**TG 58:7**

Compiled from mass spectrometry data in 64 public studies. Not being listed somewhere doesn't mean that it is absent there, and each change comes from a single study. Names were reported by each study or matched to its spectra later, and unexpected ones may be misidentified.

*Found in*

blood plasma (Homo sapiens); 11 studies
liver (Mus musculus); 8 studies
blood serum (Homo sapiens); 4 studies
blood plasma (Mus musculus); 4 studies
subcutaneous adipose tissue (Homo sapiens); 3 studies
feces (Homo sapiens); 3 studies
retina (Mus musculus); 3 studies
sciatic nerve (Mus musculus); 3 studies
breast cancer cell lines (Homo sapiens); 2 studies
kidney cancer cell lines (Homo sapiens); 2 studies
liver cancer cell lines (Homo sapiens); 2 studies
prostate cancer cell lines (Homo sapiens); 2 studies
stomach cancer cell lines (Homo sapiens); 2 studies
thyroid cancer cells (Homo sapiens); 2 studies
urinary tract cancer cells (Homo sapiens); 2 studies
visceral adipose tissue (Homo sapiens); 2 studies
Huh-7 Lok cells (Homo sapiens); 2 studies
kidney (Mus musculus); 2 studies
skeletal muscle (Mus musculus); 2 studies
cerebral cortex (Mus musculus); 2 studies
autonomic ganglia cancer cell lines (Homo sapiens); 1 study
biliary tract cancer cell lines (Homo sapiens); 1 study
bone cancer cell lines (Homo sapiens); 1 study
central nervous system cancer cell lines (Homo sapiens); 1 study
endometrium cancer cell lines (Homo sapiens); 1 study
haematopoietic and lymphoid cancer cell lines (Homo sapiens); 1 study
large intestine cancer cell lines (Homo sapiens); 1 study
lung cancer cell lines (Homo sapiens); 1 study
esophagus cancer cell lines (Homo sapiens); 1 study
ovary cancer cell lines (Homo sapiens); 1 study
pancreas cancer cell lines (Homo sapiens); 1 study
pleura cancer cell lines (Homo sapiens); 1 study
salivary gland cancer cell lines (Homo sapiens); 1 study
skin cancer cell lines (Homo sapiens); 1 study
soft tissue cancer cell lines (Homo sapiens); 1 study
upper aerodigestive tract cancer cell lines (Homo sapiens); 1 study
adipocytes (Homo sapiens); 1 study
Huh7 cells (Homo sapiens); 1 study
GSC 8-11 cells (Homo sapiens); 1 study
skeletal muscle (Homo sapiens); 1 study
muscle (Homo sapiens); 1 study
AML cell lines (Homo sapiens); 1 study
B-cell ALL cell lines (Homo sapiens); 1 study
B-cell lymphoma cell lines (Homo sapiens); 1 study
CML cell lines (Homo sapiens); 1 study
Ewing sarcoma cell lines (Homo sapiens); 1 study
T-cell ALL cell lines (Homo sapiens); 1 study
T-cell lymphoma cell lines (Homo sapiens); 1 study
bile duct cancer cell lines (Homo sapiens); 1 study
chondrosarcoma cell lines (Homo sapiens); 1 study
colorectal cancer cell lines (Homo sapiens); 1 study
endometrial cancer cell lines (Homo sapiens); 1 study
esophageal cancer cell lines (Homo sapiens); 1 study
giant cell tumor cells (Homo sapiens); 1 study
glioma cells (Homo sapiens); 1 study
other leukemia cell lines (Homo sapiens); 1 study
NSCLC cell lines (Homo sapiens); 1 study
small cell lung cancer cells (Homo sapiens); 1 study
Burkitt lymphoma cell lines (Homo sapiens); 1 study
diffuse large B-cell lymphoma cell lines (Homo sapiens); 1 study
Hodgkin lymphoma cell lines (Homo sapiens); 1 study
medulloblastoma cell lines (Homo sapiens); 1 study
melanoma cell lines (Homo sapiens); 1 study
mesothelioma cell lines (Homo sapiens); 1 study
multiple myeloma cells (Homo sapiens); 1 study
neuroblastoma cell lines (Homo sapiens); 1 study
osteosarcoma cell lines (Homo sapiens); 1 study
ovarian cancer cell lines (Homo sapiens); 1 study
pancreatic cancer cell lines (Homo sapiens); 1 study
soft tissue sarcoma cells (Homo sapiens); 1 study
upper aerodigestive cancer cells (Homo sapiens); 1 study
tongue (Homo sapiens); 1 study
BT-549 cells (Homo sapiens); 1 study
prostate (Homo sapiens); 1 study
hepatocytes (Homo sapiens); 1 study
HCT116 cells (Homo sapiens); 1 study
brain organoids (Homo sapiens); 1 study
thyroid (Homo sapiens); 1 study
aortic valve (Homo sapiens); 1 study
frontal cortex (Homo sapiens); 1 study
Hep3B cells (Homo sapiens); 1 study
A549 cells (Homo sapiens); 1 study
heart (Mus musculus); 1 study
dorsal root ganglion (Mus musculus); 1 study
macrophages (Mus musculus); 1 study
epididymal adipose tissue (Mus musculus); 1 study
blood serum (Mus musculus); 1 study
inguinal adipose tissue (Mus musculus); 1 study
perigonadal adipose tissue (Mus musculus); 1 study
CD4+ T cells (Mus musculus); 1 study
blood plasma (Rattus norvegicus); 1 study
supraspinatus muscle (Rattus norvegicus); 1 study
distal colon (Rattus norvegicus); 1 study
colon (Rattus norvegicus); 1 study
intestinal neoplasm (Rattus norvegicus); 1 study
feces (microbial community with Homo sapiens); 1 study

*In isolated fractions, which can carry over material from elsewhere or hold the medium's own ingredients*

culture medium (Homo sapiens); 1 study
frontal cortex, extracellular vesicles (Homo sapiens); 1 study

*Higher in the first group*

human A549 lung adenocarcinoma cells | 20% FBS vs 10% FBS | 2.1× (n=6)
tricuspid aortic valve tissue from female patients with fibro-calcific aortic valve disease | calcific vs mildly diseased section | 1.7× (n=6)
blood plasma of male C57BL/6 mice | diet reversal to 10% fat vs continued high-fat diet, at 24 weeks | 1.7× (n=8)
blood plasma of male C57BL/6 mice | diet reversal to 10% fat vs continued high-fat diet, both with streptozotocin, at 24 weeks | 2.4× (n=9)
serum of adult mice | fasted vs fed in TgL mice after tamoxifen | 1.6× (n=4)
human iPSC-derived brain organoids | PTEN and TP53 knockout vs wild type, both 1 month old | 2.4× (n=5)
human iPSC-derived brain organoids | PTEN, TP53, CDKN2A and CDKN2B knockout vs wild type, both 1 month old | 4.1× (n=5)
human iPSC-derived brain organoids | PTEN and TP53 knockout vs wild type, both 4 months old | 3.8× (n=5)
human iPSC-derived brain organoids | PTEN, TP53, CDKN2A and CDKN2B knockout vs wild type, both 4 months old | 3.2× (n=5)
colon of rats | fish oil vs control | 2× (n=3)
colon of rats | fish oil vs no fish oil, both with AOM | 3.6× (n=3)
distal colon of rats | fish oil vs no fish oil, without tumor | 3× (n=3)
distal colon of rats | fish oil vs no fish oil, with tumor | 4.4× (n=3)
dorsal root ganglia of male C57BL/6 mice | high-fat diet vs control diet, at 16 weeks | 3.3× (n=10)
dorsal root ganglia of male C57BL/6 mice | high-fat diet vs control diet, at 24 weeks | 2.6× (n=10)
human HCT 116 colon carcinoma cells | outer layer of 3D spheroid vs 2D monolayer | 23× (n=4)
human Hep3B cells expressing wild-type PNPLA3 | oleic acid (24 h) vs basal medium, in wild-type PNPLA3 cells | 5× (n=12)
human Hep3B cells expressing PNPLA3(I148M) | oleic acid (24 h) vs basal medium, in PNPLA3(I148M) cells | 3.1× (n=12)
liver of adult male C57BL/6 mice | maternal high-fat diet vs maternal control diet, offspring on control diet | 8.5× (n=5)
left supraspinatus muscle of rats | 10 days after rotator cuff tear vs before tear | 1.9× (n=5)
left supraspinatus muscle of rats | 60 days after rotator cuff tear vs before tear | 2.5× (n=5)

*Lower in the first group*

blood plasma of male C57BL/6 mice | high-fat diet vs control diet, at 16 weeks | 1.8× (n=10)
plasma of C57BL/6J mice from Jackson Laboratory | high-fat diet with placebo vs chow diet | 1.8× (n=3)
plasma of 129S6/SvEvTac mice from Taconic Farms | high-fat diet with placebo vs chow diet | 1.6× (n=4)
plasma of female mice with experimental autoimmune encephalomyelitis | lauric acid-rich diet vs normal chow, both with vehicle | 2.6× (n=9)
blood plasma of Ldlr-/- mice fed a high-fat diet enriched in trans unsaturated fatty acids | myriocin vs no myriocin, both on trans-unsaturated high-fat diet | 1.7× (n=10)
dorsal root ganglia of male C57BL/6 mice | diet reversal to 10% fat vs continued high-fat diet, at 24 weeks | 2.6× (n=10)
dorsal root ganglia of male C57BL/6 mice | diet reversal to 10% fat vs continued high-fat diet, both with streptozotocin, at 24 weeks | 1.7× (n=10)
feces of infants and young children | age 24 months vs birth | 20× (n=40)
liver of adult male C57BL/6 mice | macrophage Hif1a knockout vs wild type, maternal high-fat diet and control diet for offspring | 14× (n=5)
liver of Ldlr-/- mice | trans-fatty-acid vs cis-fatty-acid high-fat diet | 3.5× (n=10)